# Proteins co-purifying with GFP-tagged Mcm4 from untreated Saccharomyces cerevisiae

Mcm4 is one of the six subunits of the MCM2-7 ring, the core of the replicative helicase that unwinds DNA at replication forks. GFP-tagged Mcm4 was pulled down with GFP-binding beads under native conditions from asynchronously growing yeast cells. The results are compared with the same pull-down from an untagged strain, which shows what sticks to the beads without the bait.

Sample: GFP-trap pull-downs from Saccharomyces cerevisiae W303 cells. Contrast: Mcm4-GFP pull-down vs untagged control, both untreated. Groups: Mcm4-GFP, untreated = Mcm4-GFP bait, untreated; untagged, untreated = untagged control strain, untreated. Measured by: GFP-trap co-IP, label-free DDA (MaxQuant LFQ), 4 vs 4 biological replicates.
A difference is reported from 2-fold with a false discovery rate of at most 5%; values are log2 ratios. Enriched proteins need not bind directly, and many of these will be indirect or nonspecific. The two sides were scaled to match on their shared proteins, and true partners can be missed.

Of 1265 proteins compared, 152 were enriched.

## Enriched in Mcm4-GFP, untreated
MCM4: +7.6, 4/4 agree, q=4e-05; MCM3: +5.2, 4/4 agree, q=4e-05; MCM7: +5.2, 4/4 agree, q=4e-05; MCM2: +5.0, 4/4 agree, q=0.002; MCM6: +4.6, 4/4 agree, q=0.001; MCM5: +4.5, 4/4 agree, q=0.001; CAF4: +3.9, 4/4 agree, q=0.003; UBP15: +3.8, 4/4 agree, q=0.003; NUP192: +3.7, 4/4 agree, q=0.0004; RPN12: +3.6, 4/4 agree, q=0.001; TRS130: +3.6, 4/4 agree, q=0.0007; STT4: +3.6, 4/4 agree, q=0.0003; TRS120: +3.5, 4/4 agree, q=0.001; RIX7: +3.5, 4/4 agree, q=0.003; GEA2: +3.3, 4/4 agree, q=0.002; PSK1: +3.2, 4/4 agree, q=0.002; KAP122: +3.2, 4/4 agree, q=0.0007; RET1: +3.2, 4/4 agree, q=0.003; RPN9: +3.2, 4/4 agree, q=0.0007; POL3: +3.1, 4/4 agree, q=0.002; DOP1: +3.1, 4/4 agree, q=0.002; ECM29: +2.9, 4/4 agree, q=0.002; RPN1: +2.9, 4/4 agree, q=0.002; EXG1: +2.8, 4/4 agree, q=0.01.
RPN8: +2.8, 4/4 agree, q=0.0007; CDC45: +2.8, 4/4 agree, q=0.02; SMC3: +2.8, 4/4 agree, q=0.003; MON2: +2.6, 4/4 agree, q=0.01; RMT2: +2.6, 4/4 agree, q=0.01; FRS2: +2.6, 4/4 agree, q=0.03; RPN2: +2.5, 4/4 agree, q=0.002; RPT4: +2.5, 4/4 agree, q=0.002; RPN6: +2.5, 4/4 agree, q=0.002; RPN5: +2.5, 4/4 agree, q=0.002; YMC1: +2.4, 4/4 agree, q=0.005; RPB10: +2.4, 4/4 agree, q=0.002; MYO4: +2.4, 4/4 agree, q=0.003; SMC2: +2.3, 4/4 agree, q=0.02; RPT6: +2.3, 4/4 agree, q=0.001; RPT3: +2.3, 4/4 agree, q=0.002; POP2: +2.3, 4/4 agree, q=0.004; CDC39: +2.2, 4/4 agree, q=0.003; UTP10: +2.2, 4/4 agree, q=0.003; MET5: +2.2, 4/4 agree, q=0.01; EFR3: +2.2, 4/4 agree, q=0.02; GPN3: +2.2, 4/4 agree, q=0.009; BPT1: +2.2, 4/4 agree, q=0.006; RPA135: +2.2, 4/4 agree, q=0.002.
CCR4: +2.1, 4/4 agree, q=0.01; NMD5: +2.1, 4/4 agree, q=0.003; NOG1: +2.1, 4/4 agree, q=0.008; CDC10: +2.1, 4/4 agree, q=0.02; RRP12: +2.1, 4/4 agree, q=0.02; LOA1: +2.1, 4/4 agree, q=0.004; RPN3: +2.0, 4/4 agree, q=0.01; GCN20: +2.0, 4/4 agree, q=0.03; RPT2: +2.0, 4/4 agree, q=0.01; SFB2: +2.0, 4/4 agree, q=0.01; RPT1: +2.0, 4/4 agree, q=0.003; GDH1: +2.0, 4/4 agree, q=0.04; MCX1: +1.9, 4/4 agree, q=0.003; LAA1: +1.9, 4/4 agree, q=0.004; PRE10: +1.9, 4/4 agree, q=0.009; CST26: +1.9, 4/4 agree, q=0.01; RPN10: +1.9, 4/4 agree, q=0.006; MET18: +1.9, 4/4 agree, q=0.03; VID27: +1.9, 4/4 agree, q=0.008; IDH1: +1.9, 4/4 agree, q=0.01; RPB2: +1.8, 4/4 agree, q=0.01; CAF40: +1.8, 4/4 agree, q=0.04; MDN1: +1.8, 4/4 agree, q=0.006; RPT5: +1.8, 4/4 agree, q=0.01.
SCW4: +1.8, 4/4 agree, q=0.03; NUP170: +1.8, 4/4 agree, q=0.02; SEC7: +1.8, 4/4 agree, q=0.01; RPC40: +1.8, 4/4 agree, q=0.009; CHO2: +1.8, 4/4 agree, q=0.006; NUP188: +1.7, 4/4 agree, q=0.004; NUP133: +1.7, 4/4 agree, q=0.02; ARC35: +1.7, 4/4 agree, q=0.01; MDJ1: +1.7, 4/4 agree, q=0.003; PRE2: +1.7, 4/4 agree, q=0.02; PDC2: +1.7, 4/4 agree, q=0.04; RPN11: +1.6, 4/4 agree, q=0.009; RPC19: +1.6, 4/4 agree, q=0.02; YBR287W: +1.6, 4/4 agree, q=0.03; UTP20: +1.6, 4/4 agree, q=0.01; PSK2: +1.6, 4/4 agree, q=0.04; SLC1: +1.5, 4/4 agree, q=0.01; NAB6: +1.5, 4/4 agree, q=0.01; YDJ1: +1.5, 4/4 agree, q=0.02; LAC1: +1.5, 4/4 agree, q=0.04; COQ1: +1.5, 4/4 agree, q=0.02; CDC123: +1.5, 4/4 agree, q=0.02; YOL098C: +1.5, 4/4 agree, q=0.04; UTP15: +1.5, 4/4 agree, q=0.02.
MET10: +1.4, 4/4 agree, q=0.02; CPR6: +1.4, 4/4 agree, q=0.02; STE6: +1.4, 4/4 agree, q=0.02; GAP1: +1.4, 4/4 agree, q=0.04; MDV1: +1.4, 4/4 agree, q=0.02; ORT1: +1.4, 4/4 agree, q=0.02; OAC1: +1.4, 4/4 agree, q=0.04; RPB3: +1.4, 4/4 agree, q=0.03; URA2: +1.4, 4/4 agree, q=0.02; SRY1: +1.4, 4/4 agree, q=0.02; ARP2: +1.3, 4/4 agree, q=0.02; YHM2: +1.3, 4/4 agree, q=0.04; NOP9: +1.3, 4/4 agree, q=0.02; DIC1: +1.3, 4/4 agree, q=0.02; ALG5: +1.3, 4/4 agree, q=0.04; DPL1: +1.3, 4/4 agree, q=0.04; DCP2: +1.2, 4/4 agree, q=0.01; MRP4: +1.2, 4/4 agree, q=0.05; ELP3: +1.2, 4/4 agree, q=0.01; DIP5: +1.2, 4/4 agree, q=0.05; MUP1: +1.2, 4/4 agree, q=0.04; GRX7: +1.2, 4/4 agree, q=0.03; RIM2: +1.2, 4/4 agree, q=0.03; YDR476C: +1.2, 4/4 agree, q=0.04.
TRS31: +1.2, 4/4 agree, q=0.05; CPR4: +1.1, 4/4 agree, q=0.05; YTA12: +1.0, 4/4 agree, q=0.04; NEW1: +1.0, 4/4 agree, q=0.05.

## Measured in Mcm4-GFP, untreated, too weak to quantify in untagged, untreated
TAT2: 4/4 replicates; GIN4: 4/4 replicates; SIN4: 4/4 replicates; SRB4: 4/4 replicates; GCG1: 4/4 replicates; SLD5: 4/4 replicates; YPR011C: 4/4 replicates; TOR1: 4/4 replicates; PSF3: 4/4 replicates; YIP1: 4/4 replicates; RKM3: 4/4 replicates; SEM1: 4/4 replicates; HUL5: 4/4 replicates; PRE4: 4/4 replicates; TIM17: 4/4 replicates; FAR8: 4/4 replicates.
GEF1: 4/4 replicates; YTM1: 4/4 replicates; KDX1: 4/4 replicates; UTP4: 4/4 replicates; SMF3: 4/4 replicates; PEX3: 4/4 replicates; NOP13: 4/4 replicates; TRS23: 4/4 replicates; RPM2: 4/4 replicates; COQ8: 4/4 replicates; PWP2: 4/4 replicates; MGR2: 4/4 replicates.

All six MCM2-7 subunits are strongly enriched, together with CDC45 and the GINS subunits SLD5 and PSF3, which with MCM form the CMG helicase, and the DNA polymerase delta catalytic subunit POL3. Several 26S proteasome regulatory subunits (RPN1, RPN8, RPN9, RPN12, RPT2) and the proteasome-associated ECM29 also co-purify. A pull-down against an untagged control can retain some non-specific binders, so membrane transporters and permeases in the list should be read with caution.